## Cricetulus griseus I79_003892, PDZ and LIM domain protein 7 [G3H168]

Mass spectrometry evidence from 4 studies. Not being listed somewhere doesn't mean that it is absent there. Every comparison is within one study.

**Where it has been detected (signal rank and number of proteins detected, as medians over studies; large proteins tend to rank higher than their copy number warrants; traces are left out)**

CHO-K1GS cells: no. 740 of 4700 (1 study)
CHO-K1 cells: no. 1100 of 4400 (3 studies, 710 to 1300)
V79 cells: no. 1500 of 2200 (1 study)